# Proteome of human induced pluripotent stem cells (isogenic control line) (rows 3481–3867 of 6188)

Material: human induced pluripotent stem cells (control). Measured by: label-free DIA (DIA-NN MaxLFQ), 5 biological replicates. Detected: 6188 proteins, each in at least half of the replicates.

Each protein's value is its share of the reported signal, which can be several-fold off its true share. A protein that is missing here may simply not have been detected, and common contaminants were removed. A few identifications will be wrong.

PEA15 (Astrocytic phosphoprotein PEA-15): 36 ppm; TRAPPC1 (Trafficking protein particle complex subunit 1): 36 ppm; MRTO4 (mRNA turnover protein 4 homolog): 36 ppm; PAPSS1 (Bifunctional 3'-phosphoadenosine 5'-phosphosulfate synthase 1): 36 ppm; MLLT11 (Protein AF1q): 36 ppm; MED14 (Mediator of RNA polymerase II transcription subunit 14): 36 ppm; STX17 (Syntaxin-17): 36 ppm; NUDT16 (U8 snoRNA-decapping enzyme): 36 ppm; INTS2 (Integrator complex subunit 2): 36 ppm; ZDHHC17 (Palmitoyltransferase ZDHHC17): 36 ppm; RPAP3 (RNA polymerase II-associated protein 3): 36 ppm; HS1BP3 (HCLS1-binding protein 3): 36 ppm; NFYC (Nuclear transcription factor Y subunit gamma): 36 ppm; COPS5 (COP9 signalosome complex subunit 5): 36 ppm; MED27 (Mediator of RNA polymerase II transcription subunit 27): 36 ppm; TCF7L1 (Transcription factor 7-like 1): 36 ppm; SIGIRR (Single Ig IL-1-related receptor): 36 ppm; SMNDC1 (Survival of motor neuron-related-splicing factor 30): 36 ppm; GMDS (GDP-mannose 4,6 dehydratase): 35 ppm; KYAT3 (Kynurenine--oxoglutarate transaminase 3): 35 ppm; DNPEP (Aspartyl aminopeptidase): 35 ppm; MICU1 (Calcium uptake protein 1, mitochondrial): 35 ppm; GUK1 (Guanylate kinase): 35 ppm; TARBP2 (RISC-loading complex subunit TARBP2): 35 ppm; GLE1 (mRNA export factor GLE1): 35 ppm; L1CAM (Neural cell adhesion molecule L1): 35 ppm.
SPECC1 (Cytospin-B): 35 ppm; ATP2B2 (Plasma membrane calcium-transporting ATPase 2): 35 ppm; MED18 (Mediator of RNA polymerase II transcription subunit 18): 35 ppm; SKIC3 (Superkiller complex protein 3): 35 ppm; DOHH (Deoxyhypusine hydroxylase): 35 ppm; NCAPH (Condensin complex subunit 2): 35 ppm; RAB5B (Ras-related protein Rab-5B): 35 ppm; AURKA (Aurora kinase A): 35 ppm; CLPTM1L (Lipid scramblase CLPTM1L): 35 ppm; ILK (Scaffold protein ILK): 35 ppm; BIRC6 (Dual E2 ubiquitin-conjugating enzyme/E3 ubiquitin-protein ligase BIRC6): 35 ppm; NCKIPSD (NCK-interacting protein with SH3 domain): 35 ppm; SRPK2 (SRSF protein kinase 2): 35 ppm; BAIAP2 (BAR/IMD domain-containing adapter protein 2): 35 ppm; CD55 (Complement decay-accelerating factor): 35 ppm; PDCL3 (Phosducin-like protein 3): 35 ppm; SLMAP (Sarcolemmal membrane-associated protein): 35 ppm; SLC4A1AP (Kanadaptin): 35 ppm; TBC1D17 (TBC1 domain family member 17): 35 ppm, seen in 4 of 5; UIMC1 (BRCA1-A complex subunit RAP80): 35 ppm; ERGIC1 (Endoplasmic reticulum-Golgi intermediate compartment protein 1): 35 ppm; TUBA3C/TUBA3D/TUBA3E (Tubulin alpha-3C chain): 35 ppm; NDUFA11 (NADH dehydrogenase [ubiquinone] 1 alpha subcomplex subunit 11): 35 ppm; INSR (Insulin receptor): 35 ppm; BCL10 (B-cell lymphoma/leukemia 10): 35 ppm; ZFAND6 (AN1-type zinc finger protein 6): 35 ppm.
NELFB (Negative elongation factor B): 35 ppm; RESF1 (Retroelement silencing factor 1): 35 ppm; INTS9 (Integrator complex subunit 9): 35 ppm; PRDM14 (PR domain zinc finger protein 14): 35 ppm; ITFG1 (T-cell immunomodulatory protein): 35 ppm; ERCC6L (DNA excision repair protein ERCC-6-like): 35 ppm; RBBP5 (Retinoblastoma-binding protein 5): 34 ppm; AGTPBP1 (Cytosolic carboxypeptidase 1): 34 ppm; CHTF8 (Chromosome transmission fidelity protein 8 homolog): 34 ppm; FASTKD1 (FAST kinase domain-containing protein 1, mitochondrial): 34 ppm; ETNK1 (Ethanolamine kinase 1): 34 ppm; PLIN2 (Perilipin-2): 34 ppm, seen in 4 of 5; TM9SF1 (Transmembrane 9 superfamily member 1): 34 ppm; MFAP1 (Microfibrillar-associated protein 1): 34 ppm; MTMR2 (Phosphatidylinositol-3,5-bisphosphate 3-phosphatase MTMR2): 34 ppm; HTRA2 (Serine protease HTRA2, mitochondrial): 34 ppm; CPSF4 (Cleavage and polyadenylation specificity factor subunit 4): 34 ppm; CMSS1 (Protein CMSS1): 34 ppm; EIF4ENIF1 (Eukaryotic translation initiation factor 4E transporter): 34 ppm; AJUBA (LIM domain-containing protein ajuba): 34 ppm; PTCD1 (Pentatricopeptide repeat-containing protein 1, mitochondrial): 34 ppm; PEG10 (Retrotransposon-derived protein PEG10): 34 ppm; NUDT11 (Diphosphoinositol polyphosphate phosphohydrolase 3-beta): 34 ppm; FAM83D (Protein FAM83D): 34 ppm; GDI1 (Rab GDP dissociation inhibitor alpha): 34 ppm; SEZ6L2 (Seizure 6-like protein 2): 34 ppm.
TNFRSF8 (Tumor necrosis factor receptor superfamily member 8): 34 ppm; EZH2 (Histone-lysine N-methyltransferase EZH2): 34 ppm; SDR39U1 (Epimerase family protein SDR39U1): 34 ppm; YRDC (Threonylcarbamoyl-AMP synthase): 34 ppm; PLXNB1 (Plexin-B1): 34 ppm; MIEF2 (Mitochondrial dynamics protein MID49): 34 ppm; TGOLN2 (Trans-Golgi network integral membrane protein 2): 34 ppm; PPOX (Protoporphyrinogen oxidase): 34 ppm; EIF4E2 (Eukaryotic translation initiation factor 4E type 2): 34 ppm; METTL5 (rRNA N(6)-adenosine-methyltransferase METTL5): 34 ppm; PIP4P2 (Type 2 phosphatidylinositol 4,5-bisphosphate 4-phosphatase): 34 ppm; LDB1 (LIM domain-binding protein 1): 34 ppm; CDC16 (Cell division cycle protein 16 homolog): 34 ppm; MEMO1 (Protein MEMO1): 34 ppm; GFER (FAD-linked sulfhydryl oxidase ALR): 34 ppm; BUB1B (Mitotic checkpoint serine/threonine-protein kinase BUB1 beta): 34 ppm; TIMM21 (Mitochondrial import inner membrane translocase subunit Tim21): 34 ppm; BRMS1 (Breast cancer metastasis-suppressor 1): 34 ppm; CCDC90B (Coiled-coil domain-containing protein 90B, mitochondrial): 34 ppm; C18orf21 (UPF0711 protein C18orf21): 34 ppm; TSPYL1 (Testis-specific Y-encoded-like protein 1): 34 ppm; SLC12A4 (Solute carrier family 12 member 4): 34 ppm; ALKBH5 (RNA demethylase ALKBH5): 34 ppm; NSMCE4A (Non-structural maintenance of chromosomes element 4 homolog A): 34 ppm, seen in 4 of 5; GALNT3 (Polypeptide N-acetylgalactosaminyltransferase 3): 34 ppm; RNF138 (E3 ubiquitin-protein ligase RNF138): 34 ppm.
SERPINB6 (Serpin B6): 34 ppm; NUBPL (Iron-sulfur cluster transfer protein NUBPL): 34 ppm; SF3B6 (Splicing factor 3B subunit 6): 34 ppm; CAMK2G (Calcium/calmodulin-dependent protein kinase type II subunit gamma): 34 ppm; AEBP2 (Zinc finger protein AEBP2): 34 ppm; AUTS2 (Autism susceptibility gene 2 protein): 34 ppm; STXBP4 (Syntaxin-binding protein 4): 34 ppm; SLC25A22 (Mitochondrial glutamate carrier 1): 34 ppm; ETFDH (Electron transfer flavoprotein-ubiquinone oxidoreductase, mitochondrial): 34 ppm; DIP2B (Disco-interacting protein 2 homolog B): 34 ppm; TACC1 (Transforming acidic coiled-coil-containing protein 1): 34 ppm; WIZ (Protein Wiz): 34 ppm; ZNHIT3 (Zinc finger HIT domain-containing protein 3): 34 ppm; SSRP1 (FACT complex subunit SSRP1): 34 ppm; EIF1AD (Probable RNA-binding protein EIF1AD): 34 ppm; SEMA4D (Semaphorin-4D): 34 ppm; SLC25A33 (Solute carrier family 25 member 33): 34 ppm; TOP3A (DNA topoisomerase 3-alpha): 34 ppm; KEAP1 (Kelch-like ECH-associated protein 1): 33 ppm; GLMN (Glomulin): 33 ppm; ACBD5 (Acyl-CoA-binding domain-containing protein 5): 33 ppm; NEDD4L (E3 ubiquitin-protein ligase NEDD4-like): 33 ppm; FAM120A (Constitutive coactivator of PPAR-gamma-like protein 1): 33 ppm; UBE2J1 (Ubiquitin-conjugating enzyme E2 J1): 33 ppm, seen in 4 of 5; ZGPAT (Zinc finger CCCH-type with G patch domain-containing protein): 33 ppm; SPP1 (Osteopontin): 33 ppm.
AATF (Protein AATF): 33 ppm; STRIP1 (Striatin-interacting protein 1): 33 ppm; MPC2 (Mitochondrial pyruvate carrier 2): 33 ppm, seen in 4 of 5; SH3BP1 (SH3 domain-binding protein 1): 33 ppm; ITCH (E3 ubiquitin-protein ligase Itchy homolog): 33 ppm; LRRC1 (Leucine-rich repeat-containing protein 1): 33 ppm; HERPUD2 (Homocysteine-responsive endoplasmic reticulum-resident ubiquitin-like domain member 2 protein): 33 ppm; BUD13 (BUD13 homolog): 33 ppm; UACA (Uveal autoantigen with coiled-coil domains and ankyrin repeats): 33 ppm; ALDH5A1 (Succinate-semialdehyde dehydrogenase, mitochondrial): 33 ppm; TRMT61B (tRNA (adenine(58)-N(1))-methyltransferase, mitochondrial): 33 ppm; IMP4 (U3 small nucleolar ribonucleoprotein protein IMP4): 33 ppm; RUSF1 (RUS family member 1): 33 ppm, seen in 4 of 5; POLR1F (DNA-directed RNA polymerase I subunit RPA43): 33 ppm; P4HA2 (Prolyl 4-hydroxylase subunit alpha-2): 33 ppm; LACTB2 (Endoribonuclease LACTB2): 33 ppm; RECQL (ATP-dependent DNA helicase Q1): 33 ppm; WARS2 (Tryptophan--tRNA ligase, mitochondrial): 33 ppm; GOLGA1 (Golgin subfamily A member 1): 33 ppm; ARID1B (AT-rich interactive domain-containing protein 1B): 33 ppm; THOC1 (THO complex subunit 1): 33 ppm; METTL16 (RNA N(6)-adenosine-methyltransferase METTL16): 33 ppm; GUSB (Beta-glucuronidase): 33 ppm; KIF5C (Kinesin heavy chain isoform 5C): 33 ppm; CHD6 (Chromodomain-helicase-DNA-binding protein 6): 33 ppm; KCTD15 (BTB/POZ domain-containing protein KCTD15): 33 ppm.
RBM34 (RNA-binding protein 34): 33 ppm; PLCD3 (1-phosphatidylinositol 4,5-bisphosphate phosphodiesterase delta-3): 33 ppm, seen in 4 of 5; MALSU1 (Mitochondrial assembly of ribosomal large subunit protein 1): 33 ppm; CBX5 (Chromobox protein homolog 5): 33 ppm; ZFP37 (Zinc finger protein 37 homolog): 33 ppm; BCKDHB (2-oxoisovalerate dehydrogenase subunit beta, mitochondrial): 33 ppm; CNMD (Leukocyte cell-derived chemotaxin 1): 33 ppm; DHX33 (ATP-dependent RNA helicase DHX33): 33 ppm; GGA2 (ADP-ribosylation factor-binding protein GGA2): 33 ppm; IPO8 (Importin-8): 33 ppm; ZNF768 (Zinc finger protein 768): 33 ppm; PLA2G15 (Lysosomal phospholipase A and acyltransferase): 33 ppm; MTPN (Myotrophin): 33 ppm; COQ8B (Atypical kinase COQ8B, mitochondrial): 33 ppm; OBSL1 (Obscurin-like protein 1): 33 ppm; CHCHD1 (Small ribosomal subunit protein mS37): 33 ppm; SBF1 (Myotubularin-related protein 5): 33 ppm; TJAP1 (Tight junction-associated protein 1): 33 ppm; TUSC3 (Dolichyl-diphosphooligosaccharide--protein glycosyltransferase subunit TUSC3): 33 ppm; BLVRB (Flavin reductase (NADPH)): 33 ppm; METTL14 (N(6)-adenosine-methyltransferase non-catalytic subunit METTL14): 32 ppm; UPF3B (Regulator of nonsense transcripts 3B): 32 ppm; PPL (Periplakin): 32 ppm; NUSAP1 (Nucleolar and spindle-associated protein 1): 32 ppm; OSTM1 (Osteopetrosis-associated transmembrane protein 1): 32 ppm; ERBIN (Erbin): 32 ppm.
UBE4A (Ubiquitin conjugation factor E4 A): 32 ppm; ZNF460 (Zinc finger protein 460): 32 ppm; ERCC3 (General transcription and DNA repair factor IIH helicase/translocase subunit XPB): 32 ppm; RBSN (Rabenosyn-5): 32 ppm; TTF1 (Transcription termination factor 1): 32 ppm; UBAC2 (Ubiquitin-associated domain-containing protein 2): 32 ppm; SMARCC2 (SWI/SNF complex subunit SMARCC2): 32 ppm; TBC1D4 (TBC1 domain family member 4): 32 ppm; PHF23 (PHD finger protein 23): 32 ppm; VPS28 (Vacuolar protein sorting-associated protein 28 homolog): 32 ppm; SLC16A2 (Monocarboxylate transporter 8): 32 ppm; ESRP2 (Epithelial splicing regulatory protein 2): 32 ppm; GSPT2 (Eukaryotic peptide chain release factor GTP-binding subunit ERF3B): 32 ppm; NDUFA1 (NADH dehydrogenase [ubiquinone] 1 alpha subcomplex subunit 1): 32 ppm; CMTR1 (Cap-specific mRNA (nucleoside-2'-O-)-methyltransferase 1): 32 ppm; ZNF649 (Zinc finger protein 649): 32 ppm; PTCD2 (Pentatricopeptide repeat-containing protein 2, mitochondrial): 32 ppm, seen in 4 of 5; PHACTR2 (Phosphatase and actin regulator 2): 32 ppm, seen in 4 of 5; COL4A1 (Collagen alpha-1(IV) chain): 32 ppm; RALY (RNA-binding protein Raly): 32 ppm; CMC4 (Cx9C motif-containing protein 4): 32 ppm; CIP2A (Protein CIP2A): 32 ppm; SAP30BP (SAP30-binding protein): 32 ppm; POLR1H (DNA-directed RNA polymerase I subunit RPA12): 32 ppm; MSI2 (RNA-binding protein Musashi homolog 2): 32 ppm; DLGAP5 (Disks large-associated protein 5): 32 ppm.
CACNA2D1 (Voltage-dependent calcium channel subunit alpha-2/delta-1): 32 ppm; SEC24B (Protein transport protein Sec24B): 32 ppm; QTRT1 (Queuine tRNA-ribosyltransferase catalytic subunit 1): 32 ppm; SPNS1 (Protein spinster homolog 1): 32 ppm; CBL (E3 ubiquitin-protein ligase CBL): 32 ppm; TXNDC9 (Thioredoxin domain-containing protein 9): 32 ppm; ITPR2 (Inositol 1,4,5-trisphosphate-gated calcium channel ITPR2): 32 ppm; PKN2 (Serine/threonine-protein kinase N2): 32 ppm; PDF (Peptide deformylase, mitochondrial): 32 ppm; PTPN13 (Tyrosine-protein phosphatase non-receptor type 13): 32 ppm; RERE (Arginine-glutamic acid dipeptide repeats protein): 32 ppm; TDRKH (Tudor and KH domain-containing protein): 32 ppm; COG1 (Conserved oligomeric Golgi complex subunit 1): 32 ppm; MBOAT7 (Membrane-bound acylglycerophosphatidylinositol O-acyltransferase MBOAT7): 32 ppm; VANGL2 (Vang-like protein 2): 32 ppm; CCN1 (CCN family member 1): 32 ppm; PTPRA (Receptor-type tyrosine-protein phosphatase alpha): 32 ppm; UQCR10 (Cytochrome b-c1 complex subunit 9): 32 ppm; FNBP4 (Formin-binding protein 4): 32 ppm; SLCO4C1 (Solute carrier organic anion transporter family member 4C1): 32 ppm; TMEM59 (Transmembrane protein 59): 32 ppm; CD320 (CD320 antigen): 32 ppm; UTP15 (U3 small nucleolar RNA-associated protein 15 homolog): 32 ppm; LAMTOR2 (Ragulator complex protein LAMTOR2): 32 ppm; UST (Uronyl 2-sulfotransferase): 32 ppm; OCRL (Inositol polyphosphate 5-phosphatase OCRL): 32 ppm.
CIT (Citron Rho-interacting kinase): 32 ppm; FYCO1 (FYVE and coiled-coil domain-containing protein 1): 32 ppm; PTDSS1 (Phosphatidylserine synthase 1): 32 ppm; MYCBP (c-Myc-binding protein): 32 ppm; GXYLT1 (Glucoside xylosyltransferase 1): 32 ppm; MRC2 (C-type mannose receptor 2): 32 ppm; ITPRIP (Inositol 1,4,5-trisphosphate receptor-interacting protein): 32 ppm; JPH1 (Junctophilin-1): 32 ppm; KNSTRN (Small kinetochore-associated protein): 32 ppm; SGF29 (SAGA-associated factor 29): 31 ppm; RACGAP1 (Rac GTPase-activating protein 1): 31 ppm; DNTTIP2 (Deoxynucleotidyltransferase terminal-interacting protein 2): 31 ppm; REPS1 (RalBP1-associated Eps domain-containing protein 1): 31 ppm; ZPR1 (Zinc finger protein ZPR1): 31 ppm; POLE (DNA polymerase epsilon catalytic subunit A): 31 ppm; PRR36 (Proline-rich protein 36): 31 ppm; MED24 (Mediator of RNA polymerase II transcription subunit 24): 31 ppm; GSN (Gelsolin): 31 ppm; SLC35E1 (Solute carrier family 35 member E1): 31 ppm; STC2 (Stanniocalcin-2): 31 ppm; METTL26 (Methyltransferase-like 26): 31 ppm; IPO9 (Importin-9): 31 ppm; L3MBTL3 (Lethal(3)malignant brain tumor-like protein 3): 31 ppm; FOXK1 (Forkhead box protein K1): 31 ppm; FIBP (Acidic fibroblast growth factor intracellular-binding protein): 31 ppm; TRIOBP (TRIO and F-actin-binding protein): 31 ppm.
COL1A2 (Collagen alpha-2(I) chain): 31 ppm; NCBP2AS2 (Protein NCBP2AS2): 31 ppm; PPP3CA (Protein phosphatase 3 catalytic subunit alpha): 31 ppm; DUSP11 (RNA/RNP complex-1-interacting phosphatase): 31 ppm; HSD11B2 (11-beta-hydroxysteroid dehydrogenase type 2): 31 ppm; LDHD (Probable D-lactate dehydrogenase, mitochondrial): 31 ppm; RPS6KB1 (Ribosomal protein S6 kinase beta-1): 31 ppm; RHBDD3 (Rhomboid domain-containing protein 3): 31 ppm; DICER1 (Endoribonuclease Dicer): 31 ppm; SUGP1 (SURP and G-patch domain-containing protein 1): 31 ppm; RRAGC (Ras-related GTP-binding protein C): 31 ppm; GCLC (Glutamate--cysteine ligase catalytic subunit): 31 ppm; WDR70 (WD repeat-containing protein 70): 31 ppm; VPS51 (Vacuolar protein sorting-associated protein 51 homolog): 31 ppm; NID1 (Nidogen-1): 31 ppm; CTNNAL1 (Alpha-catulin): 31 ppm; INTS4 (Integrator complex subunit 4): 31 ppm; ISOC1 (Isochorismatase domain-containing protein 1): 31 ppm; SCYL2 (SCY1-like protein 2): 31 ppm; SPEN (Msx2-interacting protein): 31 ppm; STAT5B (Signal transducer and activator of transcription 5B): 31 ppm; TWF1 (Twinfilin-1): 31 ppm; STX10 (Syntaxin-10): 31 ppm; STX6 (Syntaxin-6): 31 ppm; RPUSD3 (Mitochondrial mRNA pseudouridine synthase RPUSD3): 31 ppm; LARP7 (La-related protein 7): 31 ppm, seen in 4 of 5.
CDK6 (Cyclin-dependent kinase 6): 31 ppm; HMGCL (Hydroxymethylglutaryl-CoA lyase, mitochondrial): 31 ppm; CXXC1 (CXXC-type zinc finger protein 1): 31 ppm; ITGB4 (Integrin beta-4): 31 ppm, seen in 4 of 5; NUFIP1 (FMR1-interacting protein NUFIP1): 31 ppm; TTC27 (Tetratricopeptide repeat protein 27): 31 ppm; POFUT2 (GDP-fucose protein O-fucosyltransferase 2): 31 ppm, seen in 4 of 5; KANK1 (KN motif and ankyrin repeat domain-containing protein 1): 31 ppm; AMPD2 (AMP deaminase 2): 31 ppm; GSK3B (Glycogen synthase kinase-3 beta): 31 ppm; STXBP6 (Syntaxin-binding protein 6): 31 ppm; NCAPG2 (Condensin-2 complex subunit G2): 31 ppm; FXR2 (RNA-binding protein FXR2): 31 ppm; UTP4 (U3 small nucleolar RNA-associated protein 4 homolog): 31 ppm; QSOX1 (Sulfhydryl oxidase 1): 31 ppm, seen in 4 of 5; TRAPPC4 (Trafficking protein particle complex subunit 4): 31 ppm, seen in 4 of 5; GAL (Galanin peptides): 31 ppm; CANT1 (Soluble calcium-activated nucleotidase 1): 31 ppm, seen in 4 of 5; NUDT3 (Diphosphoinositol polyphosphate phosphohydrolase 1): 30 ppm; SLC35B2 (Adenosine 3'-phospho 5'-phosphosulfate transporter 1): 30 ppm, seen in 4 of 5; RBM33 (RNA-binding protein 33): 30 ppm; SPAG5 (Sperm-associated antigen 5): 30 ppm; B4GALT1 (Beta-1,4-galactosyltransferase 1): 30 ppm; UBXN7 (UBX domain-containing protein 7): 30 ppm; GSTK1 (Glutathione S-transferase kappa 1): 30 ppm; GATAD2B (Transcriptional repressor p66-beta): 30 ppm.
PATL1 (Protein PAT1 homolog 1): 30 ppm; PLD2 (Phospholipase D2): 30 ppm; ITPA (Inosine triphosphate pyrophosphatase): 30 ppm; KIF21A (Kinesin-like protein KIF21A): 30 ppm; ARID2 (AT-rich interactive domain-containing protein 2): 30 ppm; TTC39C (Tetratricopeptide repeat protein 39C): 30 ppm; CCNH (Cyclin-H): 30 ppm; RNF126 (E3 ubiquitin-protein ligase RNF126): 30 ppm; FN3KRP (Ketosamine-3-kinase): 30 ppm; SLC30A7 (Zinc transporter 7): 30 ppm; ESF1 (ESF1 homolog): 30 ppm; KIF14 (Kinesin-like protein KIF14): 30 ppm; ARFGAP3 (ADP-ribosylation factor GTPase-activating protein 3): 30 ppm, seen in 4 of 5; FAH (Fumarylacetoacetase): 30 ppm; GDAP1 (Ganglioside-induced differentiation-associated protein 1): 30 ppm; PRKAR1B (cAMP-dependent protein kinase type I-beta regulatory subunit): 30 ppm; PPFIBP1 (Liprin-beta-1): 30 ppm; WTAP (Pre-mRNA-splicing regulator WTAP): 30 ppm; RIC8A (Chaperone Ric-8A): 30 ppm; PLEKHO2 (Pleckstrin homology domain-containing family O member 2): 30 ppm; SSBP3 (Single-stranded DNA-binding protein 3): 30 ppm; MLLT1 (Protein ENL): 30 ppm; MAGI1 (Membrane-associated guanylate kinase, WW and PDZ domain-containing protein 1): 30 ppm; ROR2 (Tyrosine-protein kinase transmembrane receptor ROR2): 30 ppm; LAGE3 (EKC/KEOPS complex subunit LAGE3): 30 ppm; ITPK1 (Inositol-tetrakisphosphate 1-kinase): 30 ppm.
LIMD1 (LIM domain-containing protein 1): 30 ppm; MTFP1 (Mitochondrial fission process protein 1): 30 ppm; YJU2 (Splicing factor YJU2): 30 ppm; FZD5 (Frizzled-5): 30 ppm; AGTRAP (Type-1 angiotensin II receptor-associated protein): 30 ppm; ZC3H13 (Zinc finger CCCH domain-containing protein 13): 30 ppm; SLC7A2 (Cationic amino acid transporter 2): 30 ppm; BCL9 (B-cell CLL/lymphoma 9 protein): 30 ppm, seen in 4 of 5; TMEM120A (Transmembrane protein 120A): 30 ppm; ARL3 (ADP-ribosylation factor-like protein 3): 30 ppm; PDZD4 (PDZ domain-containing protein 4): 30 ppm; ATOX1 (Copper transport protein ATOX1): 30 ppm; RUFY1 (RUN and FYVE domain-containing protein 1): 30 ppm; ADK (Adenosine kinase): 30 ppm; MICOS13 (MICOS complex subunit MIC13): 30 ppm; SUZ12 (Polycomb protein SUZ12): 30 ppm; ARAP1 (Arf-GAP with Rho-GAP domain, ANK repeat and PH domain-containing protein 1): 30 ppm; PEX11B (Peroxisomal membrane protein 11B): 30 ppm; DCUN1D5 (DCN1-like protein 5): 30 ppm; RNF214 (RING finger protein 214): 30 ppm; MINPP1 (Multiple inositol polyphosphate phosphatase 1): 30 ppm; CNOT7 (CCR4-NOT transcription complex subunit 7): 30 ppm; CWC22 (Pre-mRNA-splicing factor CWC22 homolog): 30 ppm; NELFE (Negative elongation factor E): 30 ppm; HEBP1 (Heme-binding protein 1): 30 ppm; TRMT61A (tRNA (adenine(58)-N(1))-methyltransferase catalytic subunit TRMT61A): 30 ppm.
COIL (Coilin): 30 ppm; GRIPAP1 (GRIP1-associated protein 1): 30 ppm; PCYT1B (Choline-phosphate cytidylyltransferase B): 30 ppm; IGBP1 (Immunoglobulin-binding protein 1): 30 ppm; ZSCAN12 (Zinc finger and SCAN domain-containing protein 12): 30 ppm; LPCAT4 (Lysophospholipid acyltransferase LPCAT4): 30 ppm; GTF2B (Transcription initiation factor IIB): 30 ppm; SORBS3 (Vinexin): 30 ppm; CHST13 (Carbohydrate sulfotransferase 13): 29 ppm; ATP2A3 (Sarcoplasmic/endoplasmic reticulum calcium ATPase 3): 29 ppm; NDUFAF5 (Arginine-hydroxylase NDUFAF5, mitochondrial): 29 ppm; MAPK3 (Mitogen-activated protein kinase 3): 29 ppm; MAX (Protein max): 29 ppm; CHD1L (Chromodomain-helicase-DNA-binding protein 1-like): 29 ppm; SPAG7 (Sperm-associated antigen 7): 29 ppm; SNX17 (Sorting nexin-17): 29 ppm; TIMM22 (Mitochondrial import inner membrane translocase subunit Tim22): 29 ppm; LRP8 (Low-density lipoprotein receptor-related protein 8): 29 ppm; POLR3K (DNA-directed RNA polymerase III subunit RPC10): 29 ppm; ANAPC2 (Anaphase-promoting complex subunit 2): 29 ppm; SLC12A9 (Solute carrier family 12 member 9): 29 ppm; TMSB4X (Thymosin beta-4): 29 ppm; ARMH3 (Armadillo-like helical domain-containing protein 3): 29 ppm.